# Pseudomonas aeruginosa PA2321 (Gluconokinase) [G3XD53]

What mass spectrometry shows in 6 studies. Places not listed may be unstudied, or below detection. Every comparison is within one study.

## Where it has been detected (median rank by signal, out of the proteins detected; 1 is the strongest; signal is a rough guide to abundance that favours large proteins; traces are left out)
• intracellular in epithelial cells (Pseudomonas aeruginosa with Homo sapiens) [no. 1600 of 4200 (1 study)]
• cultured cells [no. 1400 of 3100 (4 studies, 860 to 2300)]
• cultured cells (Pseudomonas aeruginosa with Pseudomonas phage phiKZ) [no. 1800 of 3300 (1 study)]

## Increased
• Pseudomonas aeruginosa clinical isolate LESB58 grown in cation-adjusted Mueller-Hinton broth; hydrogen peroxide (2 h) vs untreated 2 h control: 1.6× (n=4)
• Pseudomonas aeruginosa cultured in LB medium to early stationary phase; oxaborole-resistant mutant 5 vs wild type: 2.1× (n=4)
• Pseudomonas aeruginosa cultured in LB medium to early stationary phase; oxaborole-resistant mutant 7 vs wild type: 2.3× (n=4)

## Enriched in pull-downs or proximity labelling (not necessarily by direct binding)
• probe-labelled, biotin-enriched proteins from Pseudomonas aeruginosa PAO1 cells; heme probe IW39 vs DMSO, cells grown in minimal medium: 3.8× (n=4)